Macaca mulatta NT5C (5'(3')-deoxyribonucleotidase, cytosolic type)

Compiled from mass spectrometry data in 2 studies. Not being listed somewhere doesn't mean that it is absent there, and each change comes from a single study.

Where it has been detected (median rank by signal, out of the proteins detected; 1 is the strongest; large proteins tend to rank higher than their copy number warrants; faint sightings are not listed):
  spleen | no. 1700 of 6400 (1 study)
  seminal plasma | no. 970 of 1600 (1 study)
  stomach | no. 2100 of 6600 (1 study)
  cecum | no. 2200 of 6500 (1 study)
  ovary | no. 1800 of 4400 (1 study)
  superior temporal gyrus | no. 2100 of 6000 (1 study)
  fallopian tube | no. 2400 of 6400 (1 study)
  thymus | no. 2500 of 6800 (1 study)
  uterus | no. 2100 of 4800 (1 study)
  thyroid gland | no. 2300 of 5000 (1 study)
  kidney | no. 2700 of 5900 (1 study)
  pituitary gland | no. 3200 of 7200 (1 study)
  heart | no. 2200 of 3300 (1 study)
  duodenum | no. 3100 of 5900 (1 study)
  skin of back | no. 3000 of 5300 (1 study)
  pancreas | no. 3200 of 5300 (1 study)
  ileocecum | no. 3600 of 5300 (1 study)
  adrenal gland | no. 4400 of 7100 (1 study)